**Protein changes in human MO3.13 oligodendroglial cells treated with PMA versus untreated [1-243 of 486]**

MO3.13 cells are a human hybrid of rhabdomyosarcoma cells and adult oligodendrocytes, used as an oligodendrocyte precursor model. The phorbol ester PMA activates protein kinase C and triggers a differentiation program with reduced proliferation. Whole-cell proteomes of PMA-treated and untreated cells were compared.

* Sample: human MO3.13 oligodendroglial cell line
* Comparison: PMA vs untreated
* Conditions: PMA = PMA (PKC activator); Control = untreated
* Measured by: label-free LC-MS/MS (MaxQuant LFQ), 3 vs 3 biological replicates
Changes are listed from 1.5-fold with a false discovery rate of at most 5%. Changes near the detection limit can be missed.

Of 2983 proteins tested, 266 were higher and 220 lower in “PMA” than in “Control”.

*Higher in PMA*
* XIRP1  210x, 3/3 agree
* ACTN2  120x, 3/3 agree
* MYL11  32x, 3/3 agree
* MYH3  31x, 3/3 agree
* KLHL31  28x, 3/3 agree
* DCLK1  24x, 3/3 agree
* UNC45B  21x, 3/3 agree
* NEB  13x, 3/3 agree
* XIRP2  7.7x, 3/3 agree
* GYS1  6.7x, 3/3 agree
* MYL4  6.6x, 3/3 agree
* CYB5R1  6.5x, 3/3 agree
* DES  6.4x, 3/3 agree
* MVP  6.2x, 3/3 agree
* TNNC1  5.7x, 3/3 agree
* MYL6B  5.5x, 3/3 agree
* TTN  5.3x, 3/3 agree
* TNNI1  5.1x, 3/3 agree
* KLHL41  4.7x, 3/3 agree
* ACTC1/ACTA1  4.5x, 3/3 agree
* TRIM55  4.5x, 3/3 agree
* CORO7  4.3x, 3/3 agree
* TNNC2  4.3x, 3/3 agree
* DYSF  4.2x, 3/3 agree
* GLRX  4.1x, 3/3 agree
* MEF2C/MEF2A  4.1x, 3/3 agree
* PDLIM3  4.1x, 3/3 agree
* RUNX1  3.8x, 3/3 agree
* SORT1  3.5x, 3/3 agree
* HSPB1  3.4x, 3/3 agree
* CKB  3.4x, 3/3 agree
* TNS3  3.4x, 3/3 agree
* C1orf198  3.3x, 3/3 agree
* MYL1  3.2x, 3/3 agree
* OLFML3  3.2x, 3/3 agree
* FABP3  3.2x, 3/3 agree
* NGFR  3.1x, 3/3 agree
* SYNPO2  3.1x, 3/3 agree
* ARHGAP18  3x, 3/3 agree
* AK1  3x, 3/3 agree
* FBLIM1  3x, 3/3 agree
* EHBP1L1  3x, 3/3 agree
* TRIM72  3x, 3/3 agree
* TUBB3  3x, 3/3 agree
* ITGA4  2.9x, 3/3 agree
* SYNM  2.9x, 3/3 agree
* SMYD1  2.8x, 3/3 agree
* EHD4  2.8x, 3/3 agree
* PALM2AKAP2  2.7x, 3/3 agree
* CSPG4  2.7x, 3/3 agree
* RBM24/RBM38  2.7x, 3/3 agree
* ENO3  2.7x, 3/3 agree
* PDLIM4  2.7x, 3/3 agree
* HAGH  2.7x, 3/3 agree
* INA  2.7x, 3/3 agree
* TMEM205  2.7x, 3/3 agree
* SLC2A1  2.6x, 3/3 agree
* SGCD  2.5x, 3/3 agree
* RTN4  2.5x, 3/3 agree
* GALNT16  2.5x, 3/3 agree
* TCAF2  2.4x, 3/3 agree
* CD44  2.4x, 3/3 agree
* LMNA  2.4x, 3/3 agree
* GAMT  2.4x, 3/3 agree
* SERPINI1  2.4x, 3/3 agree
* ITGA6  2.4x, 3/3 agree
* FLNC  2.4x, 3/3 agree
* ARL6IP5  2.3x, 3/3 agree
* PRDX6  2.3x, 3/3 agree
* RASA1  2.3x, 3/3 agree
* PLA2G15  2.3x, 3/3 agree
* COL19A1  2.3x, 3/3 agree
* INF2  2.3x, 3/3 agree
* CACNA2D1  2.2x, 3/3 agree
* MAP1A  2.2x, 3/3 agree
* EPS8  2.2x, 3/3 agree
* HOMER3  2.2x, 3/3 agree
* SH3BGRL3  2.2x, 3/3 agree
* BIN1  2.2x, 3/3 agree
* ELAVL2/ELAVL4  2.2x, 3/3 agree
* MCU  2.2x, 3/3 agree
* CFL2  2.2x, 3/3 agree
* PALLD  2.2x, 3/3 agree
* CAP2  2.2x, 3/3 agree
* MLIP  2.2x, 3/3 agree
* SH3KBP1  2.2x, 3/3 agree
* RAP2B  2.2x, 3/3 agree
* TUBB6  2.2x, 3/3 agree
* CD59  2.2x, 3/3 agree
* RAPH1  2.1x, 3/3 agree
* LRRFIP1  2.1x, 3/3 agree
* MACF1  2.1x, 3/3 agree
* NCAM1  2.1x, 3/3 agree
* UBE2J1  2.1x, 3/3 agree
* EEF1A2  2x, 3/3 agree
* HS6ST2  2x, 3/3 agree
* LGALS3BP  2x, 3/3 agree
* CDH15  2x, 3/3 agree
* BDH2  2x, 3/3 agree
* RFTN1  2x, 3/3 agree
* ARHGAP6  2x, 3/3 agree
* ARHGEF2  2x, 3/3 agree
* DIPK2A  2x, 3/3 agree
* HEBP2  2x, 3/3 agree
* GSN  1.9x, 3/3 agree
* LMO7  1.9x, 3/3 agree
* SBDS  1.9x, 3/3 agree
* PDLIM5  1.9x, 3/3 agree
* TRAF6  1.9x, 3/3 agree
* ACSL1  1.9x, 3/3 agree
* CLIC4  1.9x, 3/3 agree

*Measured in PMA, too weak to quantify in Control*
* SYNPO2L  3/3 replicates
* LDB3  3/3 replicates
* SRL  3/3 replicates
* CAVIN1  3/3 replicates
* ARPP21  3/3 replicates
* BCL2L1  3/3 replicates
* ATP2A1  3/3 replicates
* SAMD4A  3/3 replicates
* CLEC16A  3/3 replicates
* CKM  3/3 replicates
* MYBPH  3/3 replicates
* MYH7/MYH6  3/3 replicates
* PTGS1  3/3 replicates
* ANTXR2  3/3 replicates

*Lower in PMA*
* COL3A1  10x, 2/2 agree
* COL2A1  5.1x, 2/2 agree
* HELLS  4x, 3/3 agree
* FLNB  4x, 3/3 agree
* COL18A1  3.8x, 2/2 agree
* EGFR  3.4x, 3/3 agree
* ID1  3.2x, 2/2 agree
* TPM3  3x, 3/3 agree
* GPC4  3x, 3/3 agree
* TPM4  2.9x, 3/3 agree
* AURKB  2.7x, 3/3 agree
* EBF3/EBF1  2.7x, 3/3 agree
* FANCI  2.7x, 3/3 agree
* P3H3  2.7x, 2/2 agree
* NOB1  2.6x, 3/3 agree
* P3H2  2.6x, 3/3 agree
* QTRT2  2.5x, 2/2 agree
* HTT  2.5x, 3/3 agree
* COL14A1  2.5x, 3/3 agree
* EBNA1BP2  2.4x, 3/3 agree
* LUC7L  2.4x, 3/3 agree
* RRBP1  2.4x, 3/3 agree
* TAGLN  2.3x, 3/3 agree
* KIF22  2.3x, 3/3 agree
* DDX56  2.3x, 3/3 agree
* RRM2  2.3x, 3/3 agree
* MKI67  2.3x, 3/3 agree
* FN1  2.2x, 3/3 agree
* FAR1  2.2x, 3/3 agree
* DCTPP1  2.2x, 3/3 agree
* LIG1  2.2x, 3/3 agree
* COL5A2  2.2x, 2/2 agree
* HMCES  2.2x, 3/3 agree
* THYN1  2.1x, 3/3 agree
* RBM39  2.1x, 3/3 agree
* DHCR7  2.1x, 3/3 agree
* GRN  2.1x, 2/2 agree
* TOP2A  2.1x, 3/3 agree
* MEST  2.1x, 3/3 agree
* NCL  2.1x, 3/3 agree
* PRIM2  2x, 3/3 agree
* TARS2  2x, 3/3 agree
* POLD2  2x, 3/3 agree
* CTHRC1  2x, 3/3 agree
* CYP51A1  2x, 3/3 agree
* PIR  2x, 3/3 agree
* MAD2L1  2x, 3/3 agree
* UBE2C  2x, 3/3 agree
* MTA3  2x, 3/3 agree
* SNRPC  2x, 2/2 agree
* KIFC1  2x, 3/3 agree
* TMEM97  2x, 2/2 agree
* P3H4  2x, 3/3 agree
* H2BC1  2x, 3/3 agree
* THY1  1.9x, 3/3 agree
* UBE2T  1.9x, 3/3 agree
* SPIN1  1.9x, 2/2 agree
* CNOT9  1.9x, 3/3 agree
* TIMELESS  1.9x, 3/3 agree
* SKP2  1.9x, 3/3 agree
* LRCH3  1.9x, 3/3 agree
* LOXL3  1.9x, 3/3 agree
* THOC6  1.9x, 3/3 agree
* CCDC6  1.9x, 3/3 agree
* SMC2  1.9x, 3/3 agree
* NT5DC2  1.9x, 3/3 agree
* RPS19  1.9x, 3/3 agree
* CDC20  1.9x, 3/3 agree
* CAD  1.9x, 3/3 agree
* NCAPD3  1.8x, 3/3 agree
* POLD1  1.8x, 3/3 agree
* GUSB  1.8x, 3/3 agree
* RNASEH2B  1.8x, 3/3 agree
* EFHD2  1.8x, 3/3 agree
* SMARCA4  1.8x, 3/3 agree
* ACACA  1.8x, 3/3 agree
* RPL23A  1.8x, 3/3 agree
* WLS  1.8x, 3/3 agree
* SMC4  1.8x, 3/3 agree
* CCNB1  1.8x, 3/3 agree
* EMG1  1.8x, 3/3 agree
* CHD7  1.8x, 3/3 agree
* SLC1A5  1.8x, 3/3 agree
* DLGAP5  1.8x, 3/3 agree
* MED30  1.8x, 2/2 agree
* RANBP1  1.8x, 3/3 agree
* DHFR  1.8x, 3/3 agree
* COTL1  1.8x, 3/3 agree
* PIK3R4  1.8x, 3/3 agree
* GTF2H2C/GTF2H2  1.7x, 2/2 agree
* CEBPZ  1.7x, 3/3 agree
* RFC4  1.7x, 3/3 agree
* UCK2  1.7x, 3/3 agree
* ZWILCH  1.7x, 3/3 agree
* PUS7  1.7x, 3/3 agree
* FDFT1  1.7x, 3/3 agree
* GLUL  1.7x, 3/3 agree
* UTP14A  1.7x, 3/3 agree
* ARAP1  1.7x, 3/3 agree
* POLR1B  1.7x, 3/3 agree
* DAXX  1.7x, 2/2 agree
* ANKHD1  1.7x, 2/2 agree
* H4C1  1.7x, 3/3 agree
* SELENBP1  1.7x, 3/3 agree
* PLS3  1.7x, 3/3 agree
* SNX2  1.7x, 3/3 agree
* PELP1  1.7x, 3/3 agree
* DNMT1  1.7x, 3/3 agree
* PLBD1  1.7x, 3/3 agree
* RFC1  1.7x, 3/3 agree

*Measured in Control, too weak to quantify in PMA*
* NDUFS4  3/3 replicates
* SRP14  3/3 replicates
* COL12A1  3/3 replicates
* NDE1/NDEL1  3/3 replicates
* TRNT1  3/3 replicates
* CD320  3/3 replicates
* SDF2L1  3/3 replicates
* PRKCD  3/3 replicates

Muscle structural and regulatory proteins rise most, including Xin repeat proteins, alpha-actinin-2, embryonic myosin-3, troponins and MEF2C, and muscle creatine kinase is detected only after treatment; this reflects the rhabdomyosarcoma side of the hybrid. Proliferation markers such as Ki-67, Aurora kinase B and RRM2 fall, as do ID1 and several collagens. PKC-delta is detected only in untreated cells, consistent with the known degradation of PKC isoforms during sustained phorbol ester exposure.